**Rattus norvegicus Rpl27a – Large ribosomal subunit protein uL15**

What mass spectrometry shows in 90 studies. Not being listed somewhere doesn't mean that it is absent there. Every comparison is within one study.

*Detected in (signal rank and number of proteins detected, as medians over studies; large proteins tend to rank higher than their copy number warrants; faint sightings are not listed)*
submandibular gland [no. 140 of 4700 (1 study)]
heart primordium [no. 180 of 7200 (1 study)]
bone marrow mesenchymal stromal cells [no. 230 of 7300 (1 study)]
primitive heart tube [no. 250 of 7100 (1 study)]
atrial cardiomyocytes [no. 240 of 4400 (1 study)]
PC12 cells [no. 240 of 3600 (3 studies, 160 to 540)]
spleen [no. 240 of 2600 (1 study)]
testis [no. 270 of 3000 (4 studies, 180 to 400)]
INS-1 832/13 cells [no. 310 of 3200 (1 study)]
lung [no. 420 of 5100 (3 studies, 240 to 550)]
skeletal muscle [no. 300 of 2600 (2 studies, 230 to 380)]
thymus [no. 370 of 3800 (1 study)]
NR8383 cells [no. 380 of 3700 (2 studies, 260 to 500)]
RCS cells [no. 420 of 3400 (1 study)]
kidney [no. 400 of 2900 (5 studies, 240 to 470)]
INS-1 cells [no. 530 of 5000 (1 study)]
cardiac fibroblasts [no. 420 of 2800 (1 study)]
cortical neurons [no. 580 of 4700 (1 study)]
astrocytes [no. 400 of 2200 (2 studies, 390 to 420)]
muscle [no. 340 of 1400 (1 study)]
ovary [no. 440 of 2400 (1 study)]
INS-1E cells [no. 730 of 6300 (2 studies, 200 to 1300)]
cerebellum molecular layer [no. 660 of 5100 (1 study)]
primary hepatocytes [no. 430 of 2200 (1 study)]
cultured neuronal cells [no. 790 of 6300 (1 study)]
NR8383 macrophages [no. 390 of 1300 (1 study)]
prostate [no. 700 of 3900 (1 study)]
liver [no. 640 of 3000 (12 studies, middle half 290 to 810)]
spinal cord [no. 890 of 5500 (4 studies, 600 to 2700)]
heart [no. 840 of 4300 (8 studies, middle half 500 to 1100)]
cerebellar white matter [no. 900 of 4900 (1 study)]
cardiomyocytes [no. 940 of 3500 (4 studies, 410 to 1600)]
C6 cells [no. 530 of 1100 (2 studies, 430 to 630)]
heart ventricle [no. 810 of 2100 (1 study)]
biotube graft [no. 700 of 1600 (1 study)]
plantaris muscle [no. 610 of 1100 (1 study)]
brain [no. 1000 of 3000 (8 studies, middle half 710 to 1200)]
trigeminal ganglion [no. 1300 of 4800 (1 study)]
oligodendrocyte precursor cells [no. 1200 of 3400 (1 study)]
heart left ventricle [no. 1200 of 3300 (4 studies, 620 to 1700)]
cardiomyocyte-neuron co-culture [no. 1100 of 2500 (1 study)]
hippocampus [no. 1500 of 4600 (8 studies, middle half 1100 to 1800)]
nucleus accumbens [no. 1900 of 5900 (2 studies, 1700 to 2000)]
colon [no. 1100 of 1800 (1 study)]
medial amygdala [no. 1700 of 4500 (1 study)]
frontal cortex [no. 2000 of 5800 (2 studies, 1500 to 2600)]
neocortex [no. 1600 of 3300 (1 study)]
lateral septum [no. 1800 of 3800 (1 study)]
neurointermediate lobe of pituitary [no. 2800 of 7000 (1 study)]

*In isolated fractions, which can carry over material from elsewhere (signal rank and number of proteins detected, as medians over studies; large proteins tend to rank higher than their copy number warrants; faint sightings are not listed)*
INS-1E cells, nucleus [no. 91 of 9300 (1 study)]
INS-1E cells, membranes [no. 140 of 9300 (1 study)]
liver, microsomes [no. 200 of 5400 (1 study)]
INS-1E cells, cytoplasm [no. 400 of 6800 (1 study)]
spermatids, manchette [no. 280 of 1700 (1 study)]
brain, synaptic vesicles [no. 620 of 3200 (1 study)]
right ventricle, mitochondria [no. 660 of 2500 (1 study)]
L6 myoblasts, membranes [no. 1500 of 6200 (1 study)]

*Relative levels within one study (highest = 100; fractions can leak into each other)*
liver 100, spleen 67, skeletal muscle 49, kidney 49, down to brain 26
liver 100, testis 65, kidney 61, brain 41
fractions of INS-1E cells: nucleus 100, membranes 36, whole 29, cytoplasm 22

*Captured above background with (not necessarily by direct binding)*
Lys63-ubiquitin pull-down vs control pull-down — pull-downs from primary rat cortical neuron cultures — 95-fold (n=3)
PDE3A1-mCherry pull-down vs mCherry alone — RFP-Trap pull-downs from neonatal rat ventricular myocytes — 3-fold (n=3)
PDE3A2-mCherry pull-down vs mCherry alone — RFP-Trap pull-downs from neonatal rat ventricular myocytes — 2.3-fold (n=3)
Cypher-BioID2 pull-down vs BioID2 alone — streptavidin pull-downs of biotinylated proteins from neonatal rat ventricular cardiomyocytes expressing BioID2 — 2.2-fold (n=3)

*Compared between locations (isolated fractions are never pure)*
brain vs liver — Rattus norvegicus — 2.4-fold lower (n=3)
defect callus with scaffold vs contralateral bone, diabetic rats, 21 days — femoral bone tissue of rats — 1.8-fold higher (n=4)
cytoplasm vs total lysate — Rattus norvegicus INS-1E cells — 1.9-fold lower (n=3)
nucleus vs total lysate — Rattus norvegicus INS-1E cells — 3.3-fold higher (n=3)
kidney vs liver — Rattus norvegicus — 1.7-fold lower (n=3)
liver vs brain — Rattus norvegicus — 3.6-fold higher (n=8, technical repeats)
skeletal muscle vs liver, both fresh frozen — Rattus norvegicus — 2.5-fold lower (n=4)
testis vs liver, both fresh frozen — Rattus norvegicus — 1.9-fold lower (n=4)